## Thioredoxin X, chloroplastic (TRX-X), Oryza sativa

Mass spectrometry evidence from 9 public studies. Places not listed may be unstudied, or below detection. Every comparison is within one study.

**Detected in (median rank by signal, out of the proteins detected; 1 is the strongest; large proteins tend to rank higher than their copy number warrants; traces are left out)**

leaf	#760 of 3800 (6 studies, 110 to 3300)
seedling	#1200 of 4200 (1 study)
shoot	#1600 of 4300 (1 study)
shoot (Oryza sativa with Rhizoctonia solani)	#1700 of 4300 (1 study)
seed	#2700 of 6000 (1 study)

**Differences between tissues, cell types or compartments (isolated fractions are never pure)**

seed vs leaf — Oryza sativa — 3.2× higher (n=3)